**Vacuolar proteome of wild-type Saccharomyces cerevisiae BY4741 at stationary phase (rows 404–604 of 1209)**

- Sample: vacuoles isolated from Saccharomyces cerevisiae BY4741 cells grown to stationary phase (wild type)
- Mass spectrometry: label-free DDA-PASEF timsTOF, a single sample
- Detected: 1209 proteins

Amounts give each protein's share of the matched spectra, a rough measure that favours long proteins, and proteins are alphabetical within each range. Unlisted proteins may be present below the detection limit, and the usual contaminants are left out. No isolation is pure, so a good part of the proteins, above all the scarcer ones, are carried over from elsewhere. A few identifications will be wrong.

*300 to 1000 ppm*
- Alanine/arginine aminopeptidase (AAP1)
- Actin-binding protein (ABP1): annotated in: cytoplasm and cytoskeleton
- Adenylosuccinate synthetase (ADE12): annotated in: cytoplasm
- Alanine--glyoxylate aminotransferase 1 (AGX1)
- Altered inheritance of mitochondria protein 41, mitochondrial (AIM41): annotated in: mitochondrion
- Aldehyde dehydrogenase 5, mitochondrial (ALD5): annotated in: mitochondrion
- Lysophospholipid acyltransferase (ALE1): annotated in: endoplasmic reticulum
- GDP-Man:Man(3)GlcNAc(2)-PP-Dol alpha-1,2-mannosyltransferase (ALG11): annotated in: endoplasmic reticulum
- Alpha-1,2-mannosyltransferase ALG9 (ALG9): annotated in: endoplasmic reticulum
- AMP deaminase (AMD1)
- Mannan polymerase II complex ANP1 subunit (ANP1): annotated in: endoplasmic reticulum and Golgi
- Uncharacterized protein ANR2 (ANR2): annotated in: lipid droplet
- D-arabinose dehydrogenase [NAD(P)+] heavy chain (ARA1): annotated in: cytoplasm
- ADP-ribosylation factor 1 (ARF1): annotated in: Golgi
- Actin-like protein ARP9 (ARP9): annotated in: nucleus
- Asparagine synthetase [glutamine-hydrolyzing] 2 (ASN2)
- Vacuolar serine-type carboxypeptidase ATG42 (ATG42): annotated in: vacuole
- Periplasmic acid trehalase ATH1 (ATH1): annotated in: membrane and vacuole
- Vacuolar amino acid transporter 3 (AVT3): annotated in: vacuole
- Vacuolar amino acid transporter 7 (AVT7): annotated in: vacuole
- Glucan 1,3-beta-glucosidase (BGL2): annotated in: secreted and cell wall
- Protein CAJ1 (CAJ1)
- Ornithine aminotransferase (CAR2): annotated in: cytoplasm
- Cytochrome c peroxidase, mitochondrial (CCP1): annotated in: mitochondrion
- Cell division control protein 3 (CDC3): annotated in: membrane and bud neck
- Eukaryotic translation initiation factor 4E (CDC33): annotated in: cytoplasm and nucleus
- Calmodulin (CMD1): annotated in: cytoplasm and cytoskeleton
- Coatomer subunit alpha (COP1): annotated in: cytoplasm and Golgi
- Cytochrome c oxidase subunit 5A, mitochondrial (COX5A): annotated in: mitochondrion
- Coronin-like protein (CRN1)
- Phosphatidylinositol transfer protein CSR1 (CSR1): annotated in: cytoplasm and microsome
- Presequence protease, mitochondrial (CYM1): annotated in: mitochondrion
- m7GpppX diphosphatase (DCS1): annotated in: cytoplasm and perinuclear region
- D-2-hydroxyglutarate--pyruvate transhydrogenase DLD2 (DLD2): annotated in: mitochondrion
- Phospholipid-transporting ATPase DNF1 (DNF1): annotated in: cell membrane and endosome membrane
- Diacylglycerol pyrophosphate phosphatase 1 (DPP1): annotated in: vacuole
- Phospholipid-transporting ATPase DRS2 (DRS2): annotated in: Golgi and endosome membrane
- Deoxyhypusine synthase (DYS1)
- Cell wall protein ECM33 (ECM33): annotated in: cell membrane and secreted
- ER membrane protein complex subunit 2 (EMC2): annotated in: endoplasmic reticulum
- Putative glucokinase-2 (EMI2): annotated in: cytoplasm
- Endosomal protein P24B (EMP24): annotated in: endoplasmic reticulum and Golgi
- Protein EMP47 (EMP47): annotated in: Golgi and endoplasmic reticulum
- Serine/threonine-protein kinase ENV7 (ENV7): annotated in: vacuole
- ER-retained PMA1-suppressing protein 1 (EPS1): annotated in: endoplasmic reticulum
- Squalene epoxidase ERG1 (ERG1): annotated in: microsome membrane and endoplasmic reticulum
- Farnesyl pyrophosphate synthase (ERG20)
- Protein ERP1 (ERP1): annotated in: endoplasmic reticulum
- Peptidyl-prolyl cis-trans isomerase ESS1 (ESS1): annotated in: cytoplasm and nucleus
- Enoyl-[acyl-carrier-protein] reductase, mitochondrial (ETR1): annotated in: mitochondrion
- Protein disulfide-isomerase EUG1 (EUG1): annotated in: endoplasmic reticulum
- Glucan 1,3-beta-glucosidase 2 (EXG2): annotated in: cell membrane
- 1-phosphatidylinositol 3-phosphate 5-kinase FAB1 (FAB1): annotated in: vacuole and endosome membrane
- Protein FMP27, mitochondrial (FMP27): annotated in: cell membrane and endoplasmic reticulum
- Protein FMP42 (FMP42): annotated in: vacuole
- Protein FMP52, mitochondrial (FMP52): annotated in: mitochondrion
- Peroxisomal hydratase-dehydrogenase-epimerase (FOX2): annotated in: peroxisome
- FK506-binding protein 1 (FPR1): annotated in: cytoplasm and mitochondrion
- Peptidyl-prolyl cis-trans isomerase (FPR3): annotated in: nucleus and nucleolus
- Phenylalanine--tRNA ligase beta subunit (FRS1): annotated in: cytoplasm
- Fumarate hydratase, mitochondrial (FUM1): annotated in: mitochondrion and cytoplasm
- Eukaryotic translation initiation factor 2 subunit gamma (GCD11): annotated in: cytoplasm and cytosol
- Aminomethyltransferase, mitochondrial (GCV1): annotated in: mitochondrion
- ATPase GET3 (GET3): annotated in: cytoplasm and endoplasmic reticulum
- Glutamine--tRNA ligase (GLN4)
- Glutamate synthase [NADH] (GLT1)
- Glyoxylate reductase 1 (GOR1): annotated in: cytoplasm and nucleus
- NADPH-dependent aldose reductase GRE3 (GRE3): annotated in: cytoplasm and nucleus
- Glutaredoxin-2 (GRX2): annotated in: cytoplasm and mitochondrion
- Monothiol glutaredoxin-5, mitochondrial (GRX5): annotated in: mitochondrion
- GTP-binding nuclear protein GSP1/CNR1 (GSP1): annotated in: nucleus
- Glucosidase 2 subunit beta (GTB1): annotated in: endoplasmic reticulum
- Glycerol-3-phosphate dehydrogenase, mitochondrial (GUT2): annotated in: mitochondrion
- Protein GVP36 (GVP36): annotated in: Golgi
- Histone H4 (HHF1): annotated in: nucleus and chromosome
- Protein HMF1 (HMF1): annotated in: cytoplasm and nucleus
- 3-hydroxy-3-methylglutaryl-coenzyme A reductase 1 (HMG1): annotated in: endoplasmic reticulum and nucleus
- 10 kDa heat shock protein, mitochondrial (HSP10): annotated in: mitochondrion
- 12 kDa heat shock protein (HSP12)
- Glutathione-independent glyoxalase HSP31 (HSP31): annotated in: cytoplasm and p-body
- Histone H2B.2 (HTB2): annotated in: nucleus and chromosome
- Eukaryotic translation initiation factor 5A-1 (HYP2): annotated in: cytoplasm
- Threonine dehydratase, mitochondrial (ILV1): annotated in: mitochondrion
- Acetolactate synthase catalytic subunit, mitochondrial (ILV2): annotated in: mitochondrion
- Vacuolar membrane-associated protein IML1 (IML1): annotated in: vacuole
- Protein IVY1 (IVY1): annotated in: vacuole
- Alpha-1,2 mannosyltransferase KTR1 (KTR1): annotated in: Golgi
- Leucine aminopeptidase 2 (LAP2): annotated in: cytoplasm and nucleus
- Dihydrolipoyllysine-residue acetyltransferase component of pyruvate dehydrogenase complex, mitochondrial (LAT1): annotated in: mitochondrion
- Serine palmitoyltransferase 2 (LCB2): annotated in: cytoplasm and endoplasmic reticulum
- Lysophosphatidic acid:oleoyl-CoA acyltransferase 1 (LOA1): annotated in: lipid droplet and endoplasmic reticulum
- Succinate--CoA ligase [ADP-forming] subunit alpha, mitochondrial (LSC1): annotated in: mitochondrion
- Succinate--CoA ligase [ADP-forming] subunit beta, mitochondrial (LSC2): annotated in: mitochondrion
- Homoisocitrate dehydrogenase, mitochondrial (LYS12): annotated in: mitochondrion
- Homocitrate synthase, mitochondrial (LYS21): annotated in: mitochondrion
- Saccharopine dehydrogenase [NADP(+), L-glutamate-forming] (LYS9)
- Protein kinase MCK1 (MCK1)
- NADH-cytochrome b5 reductase 2 (MCR1): annotated in: mitochondrion
- Malate dehydrogenase, cytoplasmic (MDH2): annotated in: cytoplasm
- Methionine--tRNA ligase, cytoplasmic (MES1): annotated in: cytoplasm
- Mitochondrial intermembrane space import and assembly protein 40 (MIA40): annotated in: mitochondrion
- Endoplasmic reticulum mannosyl-oligosaccharide 1,2-alpha-mannosidase (MNS1): annotated in: endoplasmic reticulum
- Protein disulfide-isomerase MPD1 (MPD1): annotated in: endoplasmic reticulum
- Uncharacterized protein MRP8 (MRP8): annotated in: cytoplasm
- Maintenance of telomere capping protein 1 (MTC1): annotated in: cytoplasm and cytoplasmic vesicle
- Myosin-5 (MYO5): annotated in: cytoplasm and cytoskeleton
- External NADH-ubiquinone oxidoreductase 1, mitochondrial (NDE1): annotated in: mitochondrion
- Eukaryotic translation initiation factor 3 subunit C (NIP1): annotated in: cytoplasm
- Nuclear localization sequence-binding protein (NSR1): annotated in: nucleus and nucleolus
- Nucleoporin NUP133 (NUP133): annotated in: nucleus and nuclear pore complex
- Fumarate reductase 2 (OSM1): annotated in: mitochondrion
- Dolichyl-diphosphooligosaccharide--protein glycosyltransferase subunit 1 (OST1): annotated in: endoplasmic reticulum
- ATP-dependent permease PDR12 (PDR12): annotated in: cell membrane
- Peroxisomal membrane protein PEX14 (PEX14): annotated in: peroxisome
- Phosphatidylglycerol phospholipase C (PGC1): annotated in: mitochondrion and lipid droplet
- Prohibitin-2 (PHB2): annotated in: mitochondrion
- Dolichyl-phosphate-mannose--protein mannosyltransferase 1 (PMT1): annotated in: endoplasmic reticulum
- Probable proteasome subunit alpha type-7 (PRE10): annotated in: cytoplasm and nucleus
- Proteasome subunit beta type-6 (PRE7): annotated in: cytoplasm and nucleus
- Delta-1-pyrroline-5-carboxylate dehydrogenase, mitochondrial (PUT2): annotated in: mitochondrion
- Pyruvate carboxylase 2 (PYC2): annotated in: cytoplasm
- Ras-like protein 1 (RAS1): annotated in: cell membrane
- Thiosulfate:glutathione sulfurtransferase (RDL1): annotated in: mitochondrion
- GTP-binding protein RHO3 (RHO3): annotated in: cell membrane
- GTP-binding protein RHO5 (RHO5): annotated in: membrane and mitochondrion
- Large ribosomal subunit protein uL5A (RPL11A): annotated in: cytoplasm and nucleus
- Large ribosomal subunit protein eL15A (RPL15A): annotated in: cytoplasm
- Large ribosomal subunit protein uL13B (RPL16B): annotated in: cytoplasm
- Large ribosomal subunit protein uL23 (RPL25): annotated in: cytoplasm
- Large ribosomal subunit protein eL27A (RPL27A): annotated in: cytoplasm
- Large ribosomal subunit protein uL15 (RPL28): annotated in: cytoplasm
- Large ribosomal subunit protein eL30 (RPL30): annotated in: cytoplasm
- Large ribosomal subunit protein eL31A (RPL31A): annotated in: cytoplasm
- Large ribosomal subunit protein eL33A (RPL33A): annotated in: cytoplasm
- Large ribosomal subunit protein eL36A (RPL36A): annotated in: cytoplasm
- Large ribosomal subunit protein eL6A (RPL6A): annotated in: cytoplasm
- Large ribosomal subunit protein eL6B (RPL6B): annotated in: cytoplasm
- Large ribosomal subunit protein uL6A (RPL9A): annotated in: cytoplasm
- Large ribosomal subunit protein P2B (RPP2B): annotated in: cytoplasm
- Small ribosomal subunit protein eS12 (RPS12): annotated in: cytoplasm
- Small ribosomal subunit protein uS9A (RPS16A): annotated in: cytoplasm
- Small ribosomal subunit protein eS19A (RPS19A): annotated in: cytoplasm
- Small ribosomal subunit protein uS8A (RPS22A): annotated in: cytoplasm
- Small ribosomal subunit protein uS12A (RPS23A): annotated in: cytoplasm
- Small ribosomal subunit protein eS24A (RPS24A): annotated in: cytoplasm
- Small ribosomal subunit protein eS4B (RPS4B): annotated in: cytoplasm
- Small ribosomal subunit protein eS6A (RPS6A): annotated in: cytoplasm and nucleus
- Small ribosomal subunit protein uS4A (RPS9A): annotated in: cytoplasm and nucleus
- Chromatin structure-remodeling complex protein RSC8 (RSC8): annotated in: nucleus
- RuvB-like protein 1 (RVB1): annotated in: nucleus
- DnaJ-related protein SCJ1 (SCJ1): annotated in: endoplasmic reticulum
- Guanine nucleotide-exchange factor SEC12 (SEC12): annotated in: endoplasmic reticulum and Golgi
- Alpha-soluble NSF attachment protein (SEC17): annotated in: membrane
- Coatomer subunit gamma (SEC21): annotated in: cytoplasm and Golgi
- Nucleoporin SEH1 (SEH1): annotated in: nucleus and nuclear pore complex
- 1-acyl-sn-glycerol-3-phosphate acyltransferase (SLC1): annotated in: lipid droplet
- Iron transporter SMF3 (SMF3): annotated in: vacuole and endoplasmic reticulum
- Protein SNQ2 (SNQ2): annotated in: membrane
- Sorting nexin-3 (SNX3): annotated in: cytoplasm and Golgi
- Inner nuclear membrane protein SRC1 (SRC1): annotated in: nucleus
- Adenylyl cyclase-associated protein (SRV2): annotated in: cytoplasm and cytoskeleton
- Heat shock protein homolog SSE2 (SSE2)
- Ribosome-associated complex subunit SSZ1 (SSZ1): annotated in: cytoplasm
- Nuclear protein STH1/NPS1 (STH1): annotated in: nucleus
- Dolichyl-diphosphooligosaccharide--protein glycosyltransferase subunit STT3 (STT3): annotated in: endoplasmic reticulum
- V-type proton ATPase subunit a, Golgi isoform (STV1): annotated in: endosome membrane and Golgi
- Protein SYG1 (SYG1): annotated in: cell membrane
- Target of rapamycin complex 1 subunit TCO89 (TCO89): annotated in: cell membrane and vacuole
- Triacylglycerol lipase 4 (TGL4): annotated in: lipid droplet
- ATP-dependent RNA helicase eIF4A (TIF1): annotated in: cytoplasm
- Translationally-controlled tumor protein homolog (TMA19): annotated in: cytoplasm and cytoskeleton
- Probable circularly permuted 1,3-beta-glucanase YJL171C (TOH1): annotated in: cell membrane
- Serine/threonine-protein kinase TOR2 (TOR2): annotated in: cell membrane and vacuole
- cAMP-dependent protein kinase type 1 (TPK1): annotated in: cytoplasm and nucleus
- Thioredoxin-1 (TRX1): annotated in: nucleus and cytoplasm
- Thioredoxin-2 (TRX2): annotated in: cytoplasm and Golgi
- Very-long-chain enoyl-CoA reductase (TSC13): annotated in: endoplasmic reticulum
- Transposon Ty1-DR6 Gag-Pol polyprotein (TY1B-DR6): annotated in: cytoplasm and nucleus
- UBX domain-containing protein 3 (UBX3): annotated in: cytoplasm
- ULP1-interacting protein 4 (UIP4): annotated in: endoplasmic reticulum and mitochondrion
- Vacuole morphology and inheritance protein 14 (VAC14): annotated in: vacuole
- Vacuolar basic amino acid transporter 1 (VBA1): annotated in: vacuole
- Vacuolar calcium ion transporter (VCX1): annotated in: vacuole
- V-type proton ATPase subunit F (VMA7): annotated in: vacuole
- Vacuolar protein sorting-associated protein 8 (VPS8): annotated in: Golgi
- Casein kinase I homolog 3 (YCK3): annotated in: cell membrane and nucleus
- Arginine--tRNA ligase, cytoplasmic (YDR341C): annotated in: cytoplasm and cytosol
- Uncharacterized protein YEL043W (YEL043W)
- Uncharacterized protein YGL082W (YGL082W): annotated in: cytoplasm and nucleus
- Uncharacterized protein YGR130C (YGR130C)
- Uncharacterized protein YGR266W (YGR266W)
- Flavohemoprotein (YHB1): annotated in: cytoplasm
- Uncharacterized protein YHR138C (YHR138C)
- Protein YIM1 (YIM1): annotated in: lipid droplet and mitochondrion
- Probable intramembrane protease YKL100C (YKL100C): annotated in: membrane and endoplasmic reticulum
- Putative uncharacterized protein YLR173W (YLR173W): annotated in: membrane
- Nucleoside diphosphate kinase (YNK1): annotated in: cytoplasm and mitochondrion
- UPF0674 endoplasmic reticulum membrane protein YNR021W (YNR021W): annotated in: endoplasmic reticulum
- Uncharacterized protein YNR034W-A (YNR034W-A): annotated in: cytoplasm
- Aldehyde reductase YPR1 (YPR1): annotated in: cytoplasm
- GTP-binding protein YPT52 (YPT52): annotated in: cell membrane and endoplasmic reticulum